Trypanosoma brucei Tb927.1.3050 (tRNA (Uracil-5-)-methyltransferase, putative)

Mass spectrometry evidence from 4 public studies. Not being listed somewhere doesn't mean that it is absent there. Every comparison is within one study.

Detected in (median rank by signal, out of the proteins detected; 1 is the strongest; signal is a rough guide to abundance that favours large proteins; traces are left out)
  cultured cells [no. 1700 of 3200 (2 studies, 1600 to 1800)]
  bloodstream form [no. 2400 of 3900 (1 study)]
  bloodstream-form parasites (Trypanosoma brucei brucei with Mus musculus) [no. 2900 of 5300 (1 study)]